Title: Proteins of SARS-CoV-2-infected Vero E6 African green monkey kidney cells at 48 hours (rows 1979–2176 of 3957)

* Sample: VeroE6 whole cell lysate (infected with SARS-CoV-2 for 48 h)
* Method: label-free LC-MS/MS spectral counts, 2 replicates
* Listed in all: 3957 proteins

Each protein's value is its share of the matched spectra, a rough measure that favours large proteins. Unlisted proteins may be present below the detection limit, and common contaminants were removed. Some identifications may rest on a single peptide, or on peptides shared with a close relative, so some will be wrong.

1979. XP_007996153.1, PREDICTED myeloid-associated differentiation marker: 64 ppm
1980. XP_007980527.1, PREDICTED protein piccolo isoform X1: 64 ppm
1981. XP_008004110.1, PREDICTED exosome complex component RRP4: 64 ppm
1982. XP_008008663.1, PREDICTED centromere protein V: 64 ppm
1983. XP_007969354.1, PREDICTED sodium-dependent multivitamin transporter: 64 ppm
1984. XP_008015772.1, PREDICTED RNA-binding protein 47 isoform X1: 64 ppm
1985. XP_007968482.1, PREDICTED LOW QUALITY PROTEIN N-acetyl-D-glucosamine kinase: 64 ppm
1986. XP_007959524.1, PREDICTED ribosome biogenesis protein BRX1 homolog: 64 ppm
1987. XP_007962777.1, PREDICTED interferon gamma receptor 2 isoform X1: 64 ppm
1988. XP_007977942.1, PREDICTED glucocorticoid modulatory element-binding protein 1 isoform X1: 64 ppm
1989. XP_008010840.1, PREDICTED signal transducer and activator of transcription 5B isoform X1: 64 ppm
1990. XP_007999091.1, PREDICTED transcription elongation factor B polypeptide 1 isoform X1: 64 ppm
1991. XP_007959082.1, PREDICTED probable cysteine--tRNA ligase, mitochondrial: 64 ppm
1992. XP_008019372.1, PREDICTED NLR family member X1 isoform X1: 64 ppm
1993. XP_007997609.1, PREDICTED ubiquitin-conjugating enzyme E2 D3 isoform X1: 63 ppm
1994. XP_007995619.1, PREDICTED glutamate-rich WD repeat-containing protein 1: 63 ppm
1995. XP_008007972.1, PREDICTED WD repeat-containing protein 81 isoform X1: 63 ppm
1996. XP_007990428.1, PREDICTED synaptotagmin-like protein 4: 63 ppm
1997. XP_007976888.1, PREDICTED protein mago nashi homolog: 63 ppm
1998. XP_007978057.1, PREDICTED 14-3-3 protein sigma: 63 ppm
1999. XP_007975475.1, PREDICTED LIX1-like protein: 63 ppm
2000. XP_007998366.1, PREDICTED transketolase-like protein 2: 63 ppm
2001. XP_007961802.1, PREDICTED nucleolar complex protein 3 homolog: 63 ppm
2002. XP_007979379.1, PREDICTED tissue alpha-L-fucosidase: 63 ppm
2003. XP_007989808.1, PREDICTED histone deacetylase 6 isoform X1: 63 ppm
2004. XP_007959502.1, PREDICTED relaxin-3 receptor 1: 63 ppm
2005. XP_007969254.1, PREDICTED WD repeat-containing protein 43: 63 ppm
2006. XP_007992424.1, PREDICTED coactosin-like protein isoform X1: 63 ppm
2007. XP_008005282.1, PREDICTED rho GTPase-activating protein 18 isoform X1: 63 ppm
2008. XP_007993342.1, PREDICTED nuclear RNA export factor 1: 63 ppm
2009. XP_007961427.1, PREDICTED ATP-dependent RNA helicase DDX50 isoform X1: 63 ppm
2010. XP_008008998.1, PREDICTED transcription elongation factor SPT6: 63 ppm
2011. XP_007971084.1, PREDICTED high mobility group protein HMG-I\HMG-Y isoform X1: 63 ppm
2012. XP_007974620.1, PREDICTED prefoldin subunit 2: 63 ppm
2013. XP_007971786.1, PREDICTED thiopurine S-methyltransferase isoform X1: 63 ppm
2014. XP_007974073.1, PREDICTED peroxisomal membrane protein PMP34 isoform X1: 63 ppm
2015. XP_007971124.1, PREDICTED protein CutA isoform X1: 63 ppm
2016. XP_008004790.1, PREDICTED ras-related GTP-binding protein D: 63 ppm
2017. XP_008007709.1, PREDICTED claudin-1: 63 ppm
2018. XP_007968376.1, PREDICTED bifunctional methylenetetrahydrofolate dehydrogenase\cyclohydrolase, mitochondrial: 63 ppm
2019. XP_008013450.1, PREDICTED protein Spindly isoform X1: 63 ppm
2020. XP_007999859.1, PREDICTED cip1-interacting zinc finger protein-like isoform X1: 63 ppm
2021. XP_007963579.1, PREDICTED AH receptor-interacting protein isoform X1: 63 ppm
2022. XP_008014868.1, PREDICTED LOW QUALITY PROTEIN very long-chain acyl-CoA synthetase: 63 ppm
2023. XP_007969663.1, PREDICTED rho-associated protein kinase 2: 63 ppm
2024. XP_007985573.1, PREDICTED CLOCK-interacting pacemaker: 63 ppm
2025. XP_008003498.1, PREDICTED serine\threonine-protein phosphatase PGAM5, mitochondrial isoform X1: 63 ppm
2026. XP_007965725.1, PREDICTED cation-dependent mannose-6-phosphate receptor isoform X1: 63 ppm
2027. XP_008007557.1, PREDICTED glycerol-3-phosphate dehydrogenase 1-like protein isoform X1: 63 ppm
2028. XP_008007671.1, PREDICTED replication factor C subunit 4 isoform X1: 63 ppm
2029. XP_008019855.1, PREDICTED lambda-crystallin homolog isoform X1: 63 ppm
2030. XP_007969382.1, PREDICTED dihydropyrimidinase-related protein 5: 63 ppm
2031. XP_007975473.1, PREDICTED RNA-binding protein 8A isoform X1: 63 ppm
2032. XP_008007580.1, PREDICTED LOW QUALITY PROTEIN beta-galactosidase: 63 ppm
2033. XP_007985990.1, PREDICTED histone-lysine N-methyltransferase setd3: 63 ppm
2034. XP_007961908.1, PREDICTED band 4.1-like protein 1 isoform X1: 63 ppm
2035. XP_008015695.1, PREDICTED glucosamine-6-phosphate isomerase 2 isoform X1: 63 ppm
2036. XP_007991882.1, PREDICTED protein VAC14 homolog: 63 ppm
2037. XP_008019138.1, PREDICTED zinc finger and BTB domain-containing protein 16: 63 ppm
2038. XP_008017645.1, PREDICTED lysosome-associated membrane glycoprotein 2 isoform X1: 63 ppm
2039. XP_007964651.1, PREDICTED cullin-3 isoform X1: 63 ppm
2040. XP_007993561.1, PREDICTED UBX domain-containing protein 1 isoform X1: 63 ppm
2041. XP_007979246.1, PREDICTED 45 kDa calcium-binding protein isoform X1: 63 ppm
2042. XP_007981153.1, PREDICTED coiled-coil-helix-coiled-coil-helix domain-containing protein 3, mitochondrial isoform X1: 63 ppm
2043. XP_007986128.1, PREDICTED ubiquitin domain-containing protein UBFD1 isoform X1: 63 ppm
2044. XP_007966673.1, PREDICTED elongator complex protein 1 isoform X1: 63 ppm
2045. XP_008005983.1, PREDICTED mitochondrial pyruvate carrier 1: 63 ppm
2046. XP_008014011.1, PREDICTED U3 small nucleolar ribonucleoprotein protein IMP3: 63 ppm
2047. XP_007997508.1, PREDICTED rap1 GTPase-GDP dissociation stimulator 1 isoform X2: 63 ppm
2048. XP_007977897.1, PREDICTED regulator of G-protein signaling 11 isoform X1: 63 ppm
2049. XP_007999650.1, PREDICTED derlin-1 isoform X1: 63 ppm
2050. XP_007975035.1, PREDICTED farnesyl pyrophosphate synthase isoform X1: 63 ppm
2051. XP_007977341.1, PREDICTED peptidyl-prolyl cis-trans isomerase H: 63 ppm
2052. XP_007982463.1, PREDICTED LOW QUALITY PROTEIN heme oxygenase 2: 62 ppm
2053. XP_008018178.1, PREDICTED minor histocompatibility antigen H13 isoform X1: 62 ppm
2054. XP_007963446.1, PREDICTED STE20\SPS1-related proline-alanine-rich protein kinase isoform X1: 62 ppm
2055. XP_007973101.1, PREDICTED protein phosphatase 1F: 62 ppm
2056. XP_007976481.1, PREDICTED leucine-rich repeat-containing protein 53: 62 ppm
2057. XP_007976504.1, PREDICTED leucine-rich repeat-containing protein 40 isoform X1: 62 ppm
2058. XP_008013850.1, PREDICTED alpha\beta hydrolase domain-containing protein 17C: 62 ppm
2059. XP_007960551.1, PREDICTED protein farnesyltransferase\geranylgeranyltransferase type-1 subunit alpha isoform X1: 62 ppm
2060. XP_008000296.1, PREDICTED isopentenyl-diphosphate Delta-isomerase 1 isoform X1: 62 ppm
2061. XP_007989780.1, PREDICTED 3-beta-hydroxysteroid-Delta(8),Delta(7)-isomerase: 62 ppm
2062. XP_008009364.1, PREDICTED protein AATF isoform X1: 62 ppm
2063. XP_007995613.1, PREDICTED ER lumen protein retaining receptor 1: 62 ppm
2064. XP_007997771.1, PREDICTED ankyrin-2 isoform X1: 62 ppm
2065. XP_008004438.1, PREDICTED serine\threonine-protein phosphatase 6 catalytic subunit: 62 ppm
2066. XP_007988914.1, PREDICTED zinc finger protein 219 isoform X1: 62 ppm
2067. XP_007962249.1, PREDICTED xaa-Pro aminopeptidase 1: 62 ppm
2068. XP_007964492.1, PREDICTED 39S ribosomal protein L39, mitochondrial isoform X9: 62 ppm
2069. XP_007971540.1, PREDICTED zinc finger protein with KRAB and SCAN domains 3 isoform X2: 62 ppm
2070. XP_007961753.1, PREDICTED insulin-degrading enzyme isoform X2: 62 ppm
2071. XP_008012629.1, PREDICTED serine\threonine-protein phosphatase 2A catalytic subunit alpha isoform: 62 ppm
2072. XP_008007934.1, PREDICTED active breakpoint cluster region-related protein isoform X3: 58 ppm
2073. XP_008016715.1, PREDICTED guanine nucleotide-binding protein G(I)\G(S)\G(T) subunit beta-2: 58 ppm
2074. XP_007986648.1, PREDICTED tyrosine-protein phosphatase non-receptor type 14: 58 ppm
2075. XP_007963433.1, PREDICTED xin actin-binding repeat-containing protein 2 isoform X1: 58 ppm
2076. XP_007978737.1, PREDICTED type-1 angiotensin II receptor-associated protein isoform X1: 57 ppm
2077. XP_007982844.1, PREDICTED protein FAM208A isoform X1: 57 ppm
2078. XP_008000637.1, PREDICTED nebulette isoform X1: 57 ppm
2079. XP_008002905.1, PREDICTED tumor susceptibility gene 101 protein: 57 ppm
2080. XP_007980738.1, PREDICTED pendrin isoform X1: 57 ppm
2081. XP_007991148.1, PREDICTED mastermind-like domain-containing protein 1 isoform X1: 57 ppm
2082. XP_007987350.1, PREDICTED hemicentin-1 isoform X1: 57 ppm
2083. XP_007967732.1, PREDICTED vacuolar protein sorting-associated protein 13A isoform X1: 57 ppm
2084. XP_007972083.1, PREDICTED peptidylprolyl isomerase domain and WD repeat-containing protein 1 isoform X1: 57 ppm
2085. XP_007979794.1, PREDICTED nucleoside diphosphate kinase 3 isoform X1: 57 ppm
2086. XP_007985823.1, PREDICTED sodium\potassium\calcium exchanger 4 isoform X1: 57 ppm
2087. XP_008017481.1, PREDICTED inosine triphosphate pyrophosphatase isoform X1: 57 ppm
2088. XP_008005437.1, PREDICTED RWD domain-containing protein 1 isoform X1: 57 ppm
2089. XP_007979453.1, PREDICTED 28S ribosomal protein S17, mitochondrial: 57 ppm
2090. XP_007980082.1, PREDICTED kelch-like protein 7 isoform X1: 57 ppm
2091. XP_007996768.1, PREDICTED ubiquitin-like modifier-activating enzyme 6 isoform X1: 57 ppm
2092. XP_007975565.1, PREDICTED tryptophan--tRNA ligase, mitochondrial isoform X1: 57 ppm
2093. XP_007971046.1, PREDICTED ankyrin repeat and SAM domain-containing protein 1A isoform X1: 57 ppm
2094. XP_007976283.1, PREDICTED N(G),N(G)-dimethylarginine dimethylaminohydrolase 1 isoform X1: 57 ppm
2095. XP_007975827.1, PREDICTED putative RNA-binding protein 15 isoform X1: 57 ppm
2096. XP_007984861.1, PREDICTED thioredoxin-related transmembrane protein 1: 57 ppm
2097. XP_007973761.1, PREDICTED F-box only protein 7 isoform X1: 57 ppm
2098. XP_007993599.1, PREDICTED transportin-2 isoform X2: 57 ppm
2099. XP_007993462.1, PREDICTED KN motif and ankyrin repeat domain-containing protein 2: 57 ppm
2100. XP_008001441.1, PREDICTED alpha-globin transcription factor CP2 isoform X1: 57 ppm
2101. XP_008009435.1, PREDICTED vacuole membrane protein 1: 57 ppm
2102. XP_007965169.1, PREDICTED mTERF domain-containing protein 2 isoform X1: 57 ppm
2103. XP_007978924.1, PREDICTED dnaJ homolog subfamily C member 11: 57 ppm
2104. XP_007960967.1, PREDICTED redox-regulatory protein FAM213A isoform X1: 57 ppm
2105. XP_007968720.1, PREDICTED poly(A) polymerase gamma isoform X1: 57 ppm
2106. XP_008003848.1, PREDICTED sulfhydryl oxidase 2: 56 ppm
2107. XP_008019360.1, PREDICTED ATP-binding cassette sub-family G member 4 isoform X1: 56 ppm
2108. XP_007971077.1, PREDICTED spectrin beta chain, non-erythrocytic 2: 56 ppm
2109. XP_007965381.1, PREDICTED potassium voltage-gated channel subfamily E member 1: 56 ppm
2110. XP_007968420.1, PREDICTED SET and MYND domain-containing protein 5: 56 ppm
2111. XP_007968755.1, PREDICTED serine\threonine-protein phosphatase 4 regulatory subunit 3B isoform X1: 56 ppm
2112. XP_008004779.1, PREDICTED serine\arginine-rich splicing factor 12 isoform X1: 56 ppm
2113. XP_008015118.1, PREDICTED FAS-associated death domain protein: 56 ppm
2114. XP_008005853.1, PREDICTED dimethyladenosine transferase 1, mitochondrial: 56 ppm
2115. XP_007994057.1, PREDICTED transmembrane protein 258 isoform X1: 56 ppm
2116. XP_007979156.1, PREDICTED cyclin-dependent kinase 11B isoform X1: 56 ppm
2117. XP_007974879.1, PREDICTED zinc finger FYVE domain-containing protein 16 isoform X1: 56 ppm
2118. XP_008011136.1, PREDICTED probable G-protein coupled receptor 179: 56 ppm
2119. XP_008002427.1, PREDICTED early endosome antigen 1: 56 ppm
2120. XP_008015198.1, PREDICTED dnaJ homolog subfamily C member 17: 56 ppm
2121. XP_008010396.1, PREDICTED methyltransferase-like protein 2A: 56 ppm
2122. XP_007974164.1, PREDICTED serine hydrolase-like protein 2 isoform X1: 56 ppm
2123. XP_007964689.1, PREDICTED arf-GAP domain and FG repeat-containing protein 1 isoform X1: 56 ppm
2124. XP_008016753.1, PREDICTED cohesin subunit SA-3 isoform X1: 56 ppm
2125. XP_007988599.1, PREDICTED golgin subfamily A member 2-like: 56 ppm
2126. XP_007961542.1, PREDICTED cyclin-dependent kinase 1: 56 ppm
2127. XP_008007286.1, PREDICTED protein CDV3 homolog isoform X1: 56 ppm
2128. XP_007968421.1, PREDICTED rab11 family-interacting protein 5 isoform X1: 56 ppm
2129. XP_007999409.1, PREDICTED sperm-associated antigen 1: 56 ppm
2130. XP_007979447.1, PREDICTED phosphoserine phosphatase: 56 ppm
2131. XP_007970400.1, PREDICTED sucrase-isomaltase, intestinal isoform X1: 56 ppm
2132. XP_007979857.1, PREDICTED U6 snRNA-associated Sm-like protein LSm5: 56 ppm
2133. XP_007999579.1, PREDICTED CUB and sushi domain-containing protein 3 isoform X1: 56 ppm
2134. XP_008012504.1, PREDICTED isochorismatase domain-containing protein 1: 56 ppm
2135. XP_007998595.1, PREDICTED long-chain-fatty-acid--CoA ligase 1 isoform X1: 56 ppm
2136. XP_007960251.1, PREDICTED kinesin-like protein KIF13B isoform X1: 56 ppm
2137. XP_007969468.1, PREDICTED 39S ribosomal protein L45, mitochondrial, partial: 56 ppm
2138. XP_008012659.1, PREDICTED GTP-binding protein SAR1b isoform X2: 56 ppm
2139. XP_007963945.1, PREDICTED methionine--tRNA ligase, mitochondrial: 56 ppm
2140. XP_007959245.1, PREDICTED coiled-coil domain-containing protein 127: 56 ppm
2141. XP_007962620.1, PREDICTED methylated-DNA--protein-cysteine methyltransferase isoform X1: 56 ppm
2142. XP_007971036.1, PREDICTED differentially expressed in FDCP 6 homolog isoform X1: 56 ppm
2143. XP_008009520.1, PREDICTED myeloperoxidase: 56 ppm
2144. XP_007992158.1, PREDICTED V-type proton ATPase subunit d 1 isoform X1: 56 ppm
2145. XP_007976338.1, PREDICTED cAMP-dependent protein kinase catalytic subunit beta isoform X1: 56 ppm
2146. XP_008009637.1, PREDICTED C-Jun-amino-terminal kinase-interacting protein 4 isoform X4: 56 ppm
2147. XP_007992888.1, PREDICTED splicing factor 3A subunit 2: 56 ppm
2148. XP_008015791.1, PREDICTED ubiquitin-conjugating enzyme E2 K isoform X1: 56 ppm
2149. XP_007971815.1, PREDICTED kinesin-like protein KIF2A isoform X1: 56 ppm
2150. XP_007987819.1, PREDICTED mitochondrial pyruvate carrier 2: 56 ppm
2151. XP_007972240.1, PREDICTED unconventional myosin-Vb isoform X1: 56 ppm
2152. XP_007964093.1, PREDICTED ribosome biogenesis protein WDR12 isoform X1: 56 ppm
2153. XP_008019528.1, PREDICTED sialate O-acetylesterase isoform X1: 56 ppm
2154. XP_008018669.1, PREDICTED 39S ribosomal protein L21, mitochondrial: 56 ppm
2155. XP_007999600.1, PREDICTED double-strand-break repair protein rad21 homolog: 56 ppm
2156. XP_007993386.1, PREDICTED peptidyl-prolyl cis-trans isomerase NIMA-interacting 1: 56 ppm
2157. XP_007970960.1, PREDICTED peptidyl-prolyl cis-trans isomerase-like 1: 56 ppm
2158. XP_007984489.1, PREDICTED magnesium-dependent phosphatase 1 isoform X1: 56 ppm
2159. XP_007982681.1, PREDICTED dynein heavy chain 1, axonemal: 56 ppm
2160. XP_007975384.1, PREDICTED cingulin: 56 ppm
2161. XP_008017334.1, PREDICTED rho guanine nucleotide exchange factor 4 isoform X1: 56 ppm
2162. XP_007983238.1, PREDICTED CCA tRNA nucleotidyltransferase 1, mitochondrial: 56 ppm
2163. XP_007979732.1, PREDICTED WD40 repeat-containing protein SMU1: 56 ppm
2164. XP_007971183.1, PREDICTED antigen peptide transporter 2: 56 ppm
2165. XP_007998186.1, PREDICTED glutamyl-tRNA(Gln) amidotransferase subunit B, mitochondrial isoform X1: 56 ppm
2166. XP_007984138.1, PREDICTED CD166 antigen isoform X1: 56 ppm
2167. XP_007983271.1, PREDICTED 4-aminobutyrate aminotransferase, mitochondrial isoform X1: 56 ppm
2168. XP_008000237.1, PREDICTED 28S ribosomal protein S28, mitochondrial: 56 ppm
2169. XP_008017120.1, PREDICTED phosphatidate cytidylyltransferase 2: 56 ppm
2170. XP_007971866.1, PREDICTED LOW QUALITY PROTEIN importin-11: 56 ppm
2171. XP_007973017.1, PREDICTED BH3-interacting domain death agonist isoform X1: 56 ppm
2172. XP_007982437.1, PREDICTED mannose-1-phosphate guanyltransferase beta isoform X1: 56 ppm
2173. XP_007986183.1, PREDICTED adenylosuccinate synthetase isozyme 1 isoform X1: 56 ppm
2174. XP_008004920.1, PREDICTED ras-related protein Rab-32: 56 ppm
2175. XP_007995686.1, PREDICTED chitinase domain-containing protein 1: 56 ppm
2176. XP_007979286.1, PREDICTED nucleolar complex protein 2 homolog: 56 ppm